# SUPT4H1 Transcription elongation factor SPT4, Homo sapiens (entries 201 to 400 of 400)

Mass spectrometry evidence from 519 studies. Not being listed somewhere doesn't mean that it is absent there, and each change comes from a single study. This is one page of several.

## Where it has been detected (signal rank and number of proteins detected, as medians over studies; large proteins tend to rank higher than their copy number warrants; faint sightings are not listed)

A549 cells (Homo sapiens with Severe acute respiratory syndrome coronavirus 2) — #3000 of 6000 (2 studies, 2300 to 3700)
LS174T cells — #2700 of 4700 (2 studies, 2300 to 3000)
Ewing sarcoma cells — #3300 of 7300 (1 study)
MDA-MB-231 cells — #2800 of 5100 (15 studies, middle half 2100 to 3100)
THP-1 macrophages — #2900 of 5500 (5 studies, 1900 to 4600)
leukemic stem/progenitor cells — #3500 of 7800 (1 study)
astrocytes (Homo sapiens with Human immunodeficiency virus 1 with Severe acute respiratory syndrome coronavirus 2) — #2900 of 5600 (1 study)
TT cells — #3600 of 8100 (1 study)
coronary artery endothelial cells — #2500 of 3900 (2 studies, 2200 to 2900)
NCI-H660 cells — #3900 of 9500 (1 study)
pericytes (Homo sapiens with Severe acute respiratory syndrome coronavirus 2) — #3300 of 6500 (1 study)
SK-N-BE(2) cells — #3300 of 6600 (2 studies, 3100 to 3500)
JHOC-5 cells — #3400 of 6900 (2 studies, 1900 to 4900)
HaCaT cells — #3700 of 8400 (3 studies, 3300 to 4300)
fibroblasts — #3500 of 7200 (2 studies, 2500 to 4400)
Caco-2 cells — #3000 of 5200 (3 studies, 2300 to 3700)
induced neurons — #3600 of 7600 (1 study)
HBEC3-KT cells — #2800 of 4600 (1 study)
1321N1 cells — #4300 of 11000 (1 study)
low-grade serous ovarian carcinoma cell lines — #3100 of 5500 (1 study)
SW480 cells — #3700 of 7900 (3 studies, 2200 to 5000)
SK-MEL-28 cells — #3500 of 7000 (2 studies, 2100 to 4900)
SW1463 cells — #3800 of 8600 (1 study)
iPSC-derived macrophages — #3500 of 7200 (2 studies, 2700 to 4400)
iPSC-derived dopaminergic neurons — #3900 of 8800 (1 study)
astrocytes (Homo sapiens with Severe acute respiratory syndrome coronavirus 2) — #3200 of 5600 (1 study)
JeKo-1 cells — #3100 of 5500 (1 study)
NT2-D1 cells — #3000 of 5000 (1 study)
endothelial colony forming cells — #3900 of 8300 (1 study)
Caco-2 cells (Homo sapiens with Severe acute respiratory syndrome coronavirus 2) — #3300 of 5900 (2 studies, 2900 to 3800)
HFFF-TERT fibroblasts (Homo sapiens with human cytomegalovirus) — #3300 of 5800 (1 study)
UM-UC-3 cells — #3100 of 5200 (1 study)
oral squamous cell carcinoma — #2900 of 4600 (1 study)
astrocytes — #3200 of 5600 (1 study)
brain microvascular endothelial cells — #3500 of 6500 (2 studies, 3100 to 3900)
SK-MEL-239 cells — #3000 of 4700 (1 study)
pericytes (Homo sapiens with Human immunodeficiency virus 1 with Severe acute respiratory syndrome coronavirus 2) — #3500 of 6500 (1 study)
renal proximal tubular epithelial cells (Homo sapiens with BK polyomavirus) — #3800 of 7500 (1 study)
cerebral organoids — #3500 of 6500 (6 studies, 3200 to 4300)
RKO cells — #3500 of 6300 (2 studies, 3200 to 3700)
MCF10A cells — #3800 of 7400 (3 studies, 3600 to 4500)
pancreas — #3500 of 6200 (3 studies, 2600 to 3800)
DAOY cells — #3400 of 5900 (2 studies, 2700 to 4200)
SET-2 cells — #3400 of 5900 (1 study)
peripheral blood leukemia cells — #3300 of 5500 (1 study)
cholangiocytes — #3900 of 7500 (1 study)
BT-549 cells — #3600 of 6100 (2 studies, 3300 to 3800)
renal proximal tubular epithelial cells — #4000 of 7500 (1 study)
A1847 cells — #3000 of 4400 (1 study)
articular chondrocytes — #3900 of 7200 (1 study)
SK-N-SH cells (Homo sapiens with Severe acute respiratory syndrome coronavirus 2) — #3100 of 4600 (1 study)
CD34+ hematopoietic stem/progenitor cells — #3800 of 7000 (1 study)
mobilized peripheral blood CD34+ cells — #4200 of 8300 (1 study)
AML blasts — #3300 of 5000 (1 study)
iPSC-derived neural cells — #4200 of 8300 (1 study)
gastric cancer cell lines — #4000 of 7500 (1 study)
U937 cells — #3800 of 6800 (2 studies, 2600 to 5100)
luminal progenitor cells — #3600 of 5800 (1 study)
SK-N-BE(2) cells (Homo sapiens with Human alphaherpesvirus 3) — #3500 of 5600 (1 study)
lung tumor — #3900 of 6800 (2 studies, 3800 to 3900)
OE33 cells — #3400 of 5500 (1 study)
fibroblasts (Homo sapiens with human cytomegalovirus) — #3800 of 6600 (1 study)
stem cell-derived cerebral organoids — #3500 of 5600 (1 study)
dermal fibroblasts — #3800 of 6400 (3 studies, 3600 to 3900)
urothelial cells — #4100 of 7500 (1 study)
embryonic stem cells — #4200 of 8100 (4 studies, 2200 to 5900)
HFFF-TERT fibroblasts (Homo sapiens with Human betaherpesvirus 5) — #4000 of 7000 (2 studies, 3500 to 4400)
Kasumi-1 cells — #3700 of 5900 (1 study)
umbilical vein endothelial cells — #3800 of 6500 (1 study)
LNCaP cells — #3900 of 6600 (3 studies, 2800 to 4300)
iPSC-derived cardiac cells — #3900 of 6800 (1 study)
liver — #3500 of 5400 (4 studies, 1600 to 4500)
HaCaT cells (Homo sapiens with Human alphaherpesvirus 1) — #3600 of 5800 (1 study)
choroid plexus organoids — #3800 of 6300 (1 study)
CD8+ CAR-T cells — #3900 of 6400 (1 study)
NCI-H1568 cells — #4100 of 7200 (1 study)
KM12 cells — #4000 of 6700 (1 study)
urothelial cells (Homo sapiens with BK polyomavirus) — #4300 of 7500 (1 study)
pleura — #3700 of 5500 (1 study)
KG-1 cells — #3800 of 6000 (1 study)
GAMG cells — #4200 of 7400 (1 study)
A549 cells (Homo sapiens with Influenza A virus) — #3700 of 5600 (3 studies, 2200 to 4800)
mesenchymal stem cells — #4300 of 7500 (1 study)
A-498 cells — #3700 of 5300 (2 studies, 2200 to 5100)
peripheral blood AML blasts — #3700 of 5500 (1 study)
T47D cells — #3700 of 5300 (2 studies, 3300 to 4100)
NB4 cells — #3900 of 6000 (1 study)
Panc 10.05 cells — #3800 of 5500 (1 study)
OCI-AML3 cells — #4000 of 6000 (1 study)
OCI-Ly1 cells — #4500 of 7900 (1 study)
mesangial cells — #4200 of 6800 (1 study)
cultured cancer cells — #4700 of 8300 (1 study)
NALM-6 cells — #4700 of 8100 (1 study)
pericytes — #4200 of 6500 (1 study)
breast — #4500 of 7300 (1 study)
A549 cells (Homo sapiens with Human adenovirus C serotype 5) — #3900 of 5600 (1 study)
JJN-3 cells — #4800 of 8400 (1 study)
Mono-Mac-6 cells — #4100 of 6000 (1 study)
colon cancer cells — #4100 of 6100 (1 study)
OECM-1 cells — #4400 of 6700 (1 study)
OV81.2 cells — #4500 of 7200 (1 study)
kidney tubulointerstitium — #4400 of 6800 (1 study)
NCI-H292 cells — #4200 of 6000 (1 study)
SNU-C5 cells (Homo sapiens with Escherichia coli) — #5200 of 9100 (1 study)
intestinal organoid monolayers (Homo sapiens with microbial community) — #4300 of 6300 (1 study)
OVCAR-8 cells — #4400 of 6600 (1 study)
NCI-H929 cells — #5000 of 8500 (1 study)
SNU-C5 cells — #4800 of 8000 (1 study)
lentoid bodies — #5100 of 8700 (1 study)
hepatic stellate cells — #4400 of 6400 (1 study)
liver sinusoidal endothelial cells — #4500 of 6800 (1 study)
iPSC-derived neuronal cells — #4800 of 7600 (1 study)
valve interstitial cells — #4800 of 7600 (1 study)
A549 cells (Homo sapiens with Simian adenovirus Y25 with Severe acute respiratory syndrome coronavirus 2) — #4400 of 6400 (1 study)
A549-hACE2 cells — #4500 of 6700 (1 study)
THP-1 macrophages (Homo sapiens with Vaccinia virus) — #4800 of 7200 (1 study)
A549-hACE2 cells (Homo sapiens with Severe acute respiratory syndrome coronavirus 2) — #4600 of 6700 (1 study)
WM239A cells — #5000 of 7200 (1 study)
foreskin fibroblasts — #6000 of 8800 (1 study)

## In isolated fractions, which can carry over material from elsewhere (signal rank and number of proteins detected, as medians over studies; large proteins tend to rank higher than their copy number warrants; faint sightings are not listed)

IMR-90 cells, soluble fraction — #320 of 7100 (1 study)
HEK293F cells, nucleus — #630 of 5100 (1 study)
HEK293 cells, Sarkosyl-soluble fraction — #690 of 3300 (1 study)
BLaER1 cells, chromatin — #1300 of 4800 (1 study)
MDA-MB-231 cells, membranes — #1300 of 4300 (1 study)
engineered vascular tissue, soluble extract — #2400 of 8100 (1 study)

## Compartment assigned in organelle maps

cytosol (UniProt gives nucleus) — U2OS cells, SGBS adipocytes, iNeurons, A549 cells
nucleus — NCI-H1568 cells, NCI-H1975 cells, NCI-H2009 cells, SGBS preadipocytes

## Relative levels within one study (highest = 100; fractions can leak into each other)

UT-7 cells 100, SET-2 cells 54, RS4;11 cells 53, PLB-985 cells 48, down to EOL-1 cells 18
SU.86.86 cells 100, COR-L24 cells 27, TT cells 26, KYSE-270 cells 24
induced pluripotent stem cells 100, iPSC-derived endothelial cells 22, HUVEC 13
HEK293T cells 100, SK-N-AS cells 72, Jurkat cells 66, CAL-33 cells 46
U2OS cells 100, HCT116 cells 82, RPE1 cells 46, HEK293T cells 40
K562 cells 100, SK-MEL-2 cells 80, SK-MEL-147 cells 80, BLM cells 74, down to NCI-H1975 cells 27
PANC-1 cells 100, PANC-1 and stellate cell co-culture 68
NIH:OVCAR-3 cells 100, OVSAHO cells 40, JHOC-5 cells 30, ES-2 cells 25, down to SK-OV-3 cells 15

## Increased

human 22Rv1 prostate cancer cells | PeS-9 (4 µM, 4 h) vs DMSO vehicle | quantified only in PeS-9 4 h (n=3)
human 22Rv1 prostate cancer cells | PeS-9 (4 µM, 48 h) vs DMSO vehicle | quantified only in PeS-9 48 h (n=3)
human A1847 ovarian cancer cells | dBET6-resistant vs parental | 2.5× (n=4)
human A1847 ovarian cancer cells | thalidomide-degrader-resistant vs parental | 2.1× (n=4)
human A375 melanoma cells | CR-1-31-B (10 nM, 36 h) vs DMSO | 1.8× (n=4)
human acute myeloid leukaemia cells | TGS1 knockdown vs control shRNA | 1.8× (n=3)
primary human brain astrocytes cultured from healthy cortical tissue | HIV-1 and SARS-CoV-2 co-infection vs mock | 1.3× (n=3)
cultured human cells | FBL knockdown vs scrambled control, 48 h | 1.3× (n=3)
laser-microdissected epithelial cells from human fallopian tube lesions and high-grade serous carcinoma | invasive carcinoma vs FOXJ1-negative epithelium | 1.8× (n=6)
crude chromatin fraction of human HEK293 cells | heat shock followed by recovery vs control | 2.8× (n=3)
human FreeStyle 293-F (HEK293) suspension cells | AAV5 triple transfection (72 h) vs mock transfection | 2.2× (n=3)
human HEK293 wild-type cells | hypoxia (1% O2, 1 week) vs normoxia (21% O2) | 1.8× (n=3)
human iPSC-derived NGN2-induced glutamatergic neurons | differentiation time point 10 vs time point 1 | 3.4× (n=2)
human induced pluripotent stem cells 201B7 vs human dermal fibroblasts HDF1388 in culture | iPSC 201B7 vs parental dermal fibroblasts | 3.4× (n=3)
human Ff-I01 iPSCs differentiated into hepatocyte-like cells in 2D culture | day 7 of differentiation vs day 0 iPSCs | 2.2× (n=3)
human Ff-I01 iPSCs differentiated into hepatocyte-like cells in 2D culture | day 9 of differentiation vs day 0 iPSCs | 2.1× (n=3)
human KM-12 colorectal cancer cells | 100 nM CG-428 (2 h) vs DMSO | 1.6× (n=3)
early-stage non-small cell lung cancer tumours | large cell neuroendocrine carcinoma vs adenocarcinoma | 1.4× (n=10)
human PaTu-8902 pancreatic cancer cells | 5 uM brequinar (7 days) vs DMSO | 1.5× (n=3)
in vitro differentiated human SGBS adipocytes | 10 µM TBBPS vs DMSO (8 days) | 1.7× (n=4)
in vitro differentiated human SGBS adipocytes | 10 µM TCBPS vs DMSO (8 days) | 1.8× (n=4)
human U251 glioblastoma cells under continuous temozolomide treatment | temozolomide for 6 days vs untreated | 2.1× (n=5)
chromatin fraction of human U2OS cells | H2O2 (20 min) vs untreated | 1.5× (n=4)

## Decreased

human A549 lung carcinoma cells | PRDX6 knockdown vs control siRNA, both with 4 Gy ionizing radiation | 1.6× (n=3)
human cerebral organoids derived from stem cells | day 70 vs day 0 of differentiation | 1.9× (n=4)
human cerebral organoids derived from stem cells | day 120 vs day 0 of differentiation | 1.8× (n=4)
10-week cortical organoids differentiated from human induced pluripotent stem cells vs human induced pluripotent stem cells (UCLiOO017-A-1 line) | cortical organoids (IDMA medium) vs undifferentiated iPSCs | quantified only in iPSC (n=3)
human hTERT RPE-1 retinal pigment epithelial cells | ionizing radiation-induced senescence vs proliferating cells | 2× (n=4)
human imBMEP-A immortalized bone marrow erythroid progenitor cells | day 7 vs day 0 of differentiation | 2.7× (n=8)
induced hepatocytes differentiated from human iPSCs in culture vs human induced pluripotent stem cells | induced hepatocytes vs iPSCs, both control | 1.7× (n=5)
human hiPSC-derived Ngn2-induced neurons vs human hiPSCs | Ngn2-induced neurons (18 days) vs hiPSCs | 21× (n=2)
human iPSC-derived cells carrying doxycycline-inducible NGN2, cultured feeder-free | day 7 of neuronal induction vs undifferentiated iPSCs | 1.6× (n=3)
human iPSC-derived cells carrying doxycycline-inducible NGN2, cultured feeder-free | day 14 of neuronal induction vs undifferentiated iPSCs | 2.2× (n=3)
human iPSC-derived cardiomyocytes | day 60 vs day 5 of maturation, wild type | 3.3× (n=3)
human iPSC-derived cardiomyocytes | day 60 vs day 5 of maturation, cTnC D65A mutant | 6.5× (n=3)
human iPSC-derived endothelial cells vs human induced pluripotent stem cells | iPSC-derived endothelial cells (day 21) vs undifferentiated iPSCs | 4.3× (n=3)
human induced pluripotent stem cells differentiated into keratinocytes in culture | day 17 of differentiation vs day 0 | 1.7× (n=5)
human KOLF2.1J iPSCs differentiated into neurons in culture | day 28 of neuronal differentiation vs undifferentiated iPSCs | 2.5× (n=5)
human LUHMES cells differentiated towards neurons in culture | day 15 of differentiation vs day 0, wild type | 1.6× (n=3)
human MDA-MB-231 breast cancer cells | palbociclib (7 days) vs DMSO, in serum-containing medium | 2.1× (n=2)
human MDA-MB-231 breast cancer cells | palbociclib (7 days) vs DMSO, serum-free medium for the last 24 h | 1.6× (n=3)
human THP-1 cells | Semliki Forest virus infection vs mock | 3.2× (n=4)

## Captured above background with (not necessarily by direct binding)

anti-V5 pull-downs from human COV318 ovarian cancer cells | V5-CT45 pull-down vs V5 alone | quantified only in COV318 V5-CT45 (n=3)
APEX proximity-labelling streptavidin pull-downs from human HEK293 cells expressing mu-opioid receptor | EYA4-APEX vs cytosolic APEX | 5× (n=3)
streptavidin pull-downs from human HEK293 cells | BirA*Flag-tLT330 pull-down vs BirA*Flag alone | 3.4× (n=3)
Strep-tag pull-downs from human HEK293T cell lysate with recombinant H1.2 bait vs Strep-tag pull-downs from human HEK293T cell lysate with no bait protein | H1.2 pull-down vs beads only | 16× (n=3)
anti-FLAG pull-downs from human HEK293T cells transiently transfected with 3xFLAG constructs | 3xFLAG-DIDO3 pull-down vs empty vector | quantified only in DIDO3 (n=3)
anti-FLAG pull-downs from human HEK293T cells transiently transfected with 3xFLAG constructs | 3xFLAG-DIDO3 ΔN pull-down vs empty vector | quantified only in DIDO3 ΔN (n=3)
streptavidin-bead pull-downs from human HEK293T cell lysate | nucleosome pull-down vs empty beads | 16× (n=3)
streptavidin-bead pull-downs from human HEK293T cell lysate | chromatosome (unmodified H1.2) pull-down vs empty beads | 14× (n=3)
native mononucleosome chromatin immunoprecipitates from human HEK293T cells | VPS72 antibody IP vs GFP antibody IP | 5.8× (n=2)
anti-FLAG pull-downs from human Huh7 cells | ATG7(2) pull-down vs empty vector pull-down | quantified only in ATG7(2) bait (n=3)
RIME pull-downs from human MCF-7 cells | TRIM24 pull-down vs IgG | quantified only in MCF-7 TRIM24 (n=4)
anti-V5 pull-downs from human OVCAR5 ovarian cancer cells | V5-CT45 pull-down vs V5 alone | quantified only in OVCAR5 V5-CT45 (n=3)
anti-HA pull-downs of the chromatin fraction from human U2OS SPT6-AID cells | HA-RPB3 pull-down vs untagged control pull-down | quantified only in HA-RPB3 control (n=3)

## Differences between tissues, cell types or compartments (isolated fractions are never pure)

Homo sapiens CD4+ T cells | nucleus vs cytosol, resting cells | 2.9× higher (n=3)
Homo sapiens cultured cells | nucleus vs cytoplasm in mock-infected cells | 3× higher (n=4)
Homo sapiens | cultured fibroblasts vs cultured keratinocytes | 2.3× higher (n=5)
Homo sapiens foreskin fibroblasts | nuclear vs cytoplasmic fraction, mock-infected | 3× higher (n=3)
Homo sapiens HEK293F cells | nuclear fraction vs cytoplasmic fraction | 6.5× higher (n=4)
Homo sapiens | HUVECs vs iPSCs | 7.6× lower (n=3)
Homo sapiens | KURAMOCHI vs OVSAHO cells | 1.7× lower (n=6)
Homo sapiens | KURAMOCHI vs NIHOVCAR3 cells | 4.2× lower (n=6)
sorted cells of the IDH1-mutant astrocytoma-derived line LGG275 after growth factor withdrawal | CD44-negative GLAST-negative oligodendrocyte-like cells vs CD44-positive GLAST-positive astrocyte-like cells | 1.6× higher (n=3)
Homo sapiens | PC3 vs 22RV1 cells, both vehicle controls in full medium | 1.7× lower (n=2)